Arabidopsis thaliana RABA5D (Ras-related protein RABA5d)

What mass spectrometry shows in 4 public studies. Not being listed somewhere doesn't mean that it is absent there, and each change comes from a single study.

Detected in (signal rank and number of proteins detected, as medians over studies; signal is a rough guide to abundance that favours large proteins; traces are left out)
seed: no. 4900 of 7800 (1 study)
whole plant: no. 5400 of 8400 (2 studies, 4200 to 6500)

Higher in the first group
Arabidopsis thaliana Col-0 plants | nitrogen starvation vs control with nitrogen | 3.1× (n=4)
Arabidopsis thaliana plants | carbon starvation vs control with carbon, in atg5 knockout | 1.6× (n=4)
Arabidopsis thaliana plants | nitrogen starvation vs control with nitrogen, in atg5 knockout | 4.4× (n=4)
Arabidopsis thaliana plants | nitrogen starvation vs control with nitrogen, in atg8 nine-gene mutant | 1.5× (n=4)

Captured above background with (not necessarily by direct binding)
streptavidin pull-downs from roots of Arabidopsis thaliana seedlings fed biotin | CASP1-TurboID vs cytosolic TurboID | quantified only in CASP1-TurboID (n=3)